Title: ansB (L-asparaginase 2), Escherichia coli [P00805]

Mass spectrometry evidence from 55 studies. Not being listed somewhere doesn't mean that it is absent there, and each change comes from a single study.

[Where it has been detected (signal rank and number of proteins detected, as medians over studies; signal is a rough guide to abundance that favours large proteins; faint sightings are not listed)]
• adhered cells; rank 59 of 1000 (1 study)
• cultured cells (Escherichia coli with Eggerthella lenta); rank 130 of 1300 (1 study)
• cultured cells (Escherichia coli with Escherichia phage hildybeyeler); rank 240 of 2400 (1 study)
• cultured cells; rank 240 of 1900 (45 studies, middle half 130 to 650)
• biofilm; rank 550 of 2100 (2 studies, 310 to 790)
• cultured cells (Escherichia coli with Escherichia virus T7); rank 1000 of 2700 (1 study)
• SNU-C5 cells (Homo sapiens with Escherichia coli); rank 4700 of 9100 (1 study)

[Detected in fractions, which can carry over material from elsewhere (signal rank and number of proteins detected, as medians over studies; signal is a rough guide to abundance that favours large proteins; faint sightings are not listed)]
• cultured cells, inclusion bodies; rank 78 of 1100 (1 study)
• cultured cells, outer membrane vesicles; rank 42 of 210 (1 study)
• cultured cells, insoluble fraction; rank 130 of 1900 (1 study)
• cultured cells, Tris/Triton X-100-soluble fraction; rank 100 of 820 (1 study)
• cultured cells, extracellular vesicles; rank 150 of 580 (1 study)
• cultured cells, Tris-soluble fraction; rank 210 of 830 (1 study)

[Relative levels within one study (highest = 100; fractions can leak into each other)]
• fractions of cultured cells: Tris/Triton X-100-soluble fraction 100, Tris-soluble fraction 23, Tris/SDS-soluble fraction 6

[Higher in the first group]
• Escherichia coli clinical strain MS14387 cells; human serum vs RPMI medium, 2 h: 1.6-fold (n=6)
• Escherichia coli MG1655 cultures grown to mid-log phase; relA spoT double mutant vs wild type: 38-fold (n=3)
• Escherichia coli K-12 DH5α cells grown in M9LB medium; early stationary phase vs exponential phase: 4.2-fold (n=3)
• Escherichia coli K-12 cultures; reduced CM-AMP1 (sub-lethal) vs untreated: 1.8-fold (n=5)
• Escherichia coli BW25113 cells grown anaerobically in LB with nitrate; tusA deletion vs wild type: 1.8-fold (n=3)
• Escherichia coli BW25113 cells grown in Mueller Hinton broth, exponential phase; tolC ybjP double deletion vs wild type, exponential phase: 4.8-fold (n=3)
• Escherichia coli BW25113 cells grown in Mueller Hinton broth, stationary phase; tolC ybjP double deletion vs wild type, stationary phase: 1.8-fold (n=3)
• human SNU-C5 colorectal cancer cells; EPEC-0 infection (2 h) vs uninfected: 11-fold (n=2)
• human SNU-C5 colorectal cancer cells; EPEC-1 infection (2 h) vs uninfected: 58-fold (n=2)
• human SNU-C5 colorectal cancer cells; EPEC-2 infection (2 h) vs uninfected: 49-fold (n=2)
• human SNU-C5 colorectal cancer cells; EPEC-1 TirAA infection (2 h) vs uninfected: 50-fold (n=2)

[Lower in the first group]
• Escherichia coli K-12 MG1655 cells; L31 deletion vs wild type: 4.4-fold (n=3)
• Escherichia coli MG1655 cells grown in LB; dnaKJ deletion vs wild type: 1.7-fold (n=2)
• Escherichia coli BW25113 cultures; CP4-57 prophage deletion vs wild type, mid-log in LB: 2-fold (n=3)
• Escherichia coli BW25113 cultures; ssrA deletion vs wild type, mid-log in LB: 1.5-fold (n=3)
• Escherichia coli BW25113 cultures carrying the pMW118 vector; CP4-57 prophage deletion vs wild type, both with pMW118 vector: 5.6-fold (n=3)
• Escherichia coli BW25113 cultures carrying the pMW118 vector; ssrA deletion vs wild type, both with pMW118 vector: 2-fold (n=3)
• Escherichia coli MG1655 cultures; CP4-57 prophage deletion vs wild type, mid-log in LB: 4.3-fold (n=3)
• Escherichia coli K12 cells recovered from titanium discs after 24 h; nanopillar surface NW-850-5 vs smooth titanium control surface: 1.4-fold (n=3)
• uropathogenic Escherichia coli CFT073 cells grown in MOPS glucose minimal medium; aerobic vs anaerobic growth, wild type: 3.8-fold (n=3)
• Escherichia coli K-12 MG1655 cells grown in MOPS glucose minimal medium; fur deletion vs wild type, anaerobic growth: 1.5-fold (n=3)
• Escherichia coli K-12 MG1655 cells grown in MOPS glucose minimal medium; aerobic vs anaerobic growth, wild type: 19-fold (n=3)
• Escherichia coli K-12 cells growing in LB; 90 min outgrowth vs stationary phase (0 min): 2.7-fold (n=2)
• Escherichia coli K-12 MG1655 cultures; lon E240K suppressor vs rnpA49 parent, both at 30 C: 2.2-fold (n=2)
• Escherichia coli K-12 MG1655 cultures; lon E240K suppressor vs rnpA49 parent, both at 40 C: 2-fold (n=2)
• Escherichia coli K-12 MG1655 cultures; 5x rnpA49 amplification vs rnpA49 parent, both at 30 C: 2.5-fold (n=2)
• Escherichia coli K-12 MG1655 cultures; 5x rnpA49 amplification vs rnpA49 parent, both at 40 C: 2.6-fold (n=2)
• Escherichia coli ATCC 25922 cultures in LB medium; recA deletion vs wild type, both treated with ciprofloxacin: 2-fold (n=6)
• Escherichia coli clinical isolate FI14 cultures in LB medium; recA deletion vs wild type, both treated with ciprofloxacin: 4.1-fold (n=6)
• Escherichia coli BW25113 cells grown anaerobically in LB with nitrate; 2,2'-dipyridyl (iron chelation) vs no chelator, in tusA deletion: 7.7-fold (n=3)
• Escherichia coli ATCC 25922 cells grown in LB to early stationary phase; corramycin (0.125x MIC) vs DMSO: 1.6-fold (n=4)

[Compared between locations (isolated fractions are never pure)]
• Escherichia coli K-12 MG1655 cells grown in LB to early stationary phase; Tris/Triton X-100-soluble fraction vs Tris-soluble fraction: 6.9-fold higher (n=3)
• Escherichia coli K-12 MG1655 cells grown in LB to early stationary phase; Tris/SDS-soluble fraction vs Tris-soluble fraction: 3.5-fold lower (n=3)
• Escherichia coli cultured cells; outer membrane vesicles vs parent whole bacteria: 14-fold lower (n=3)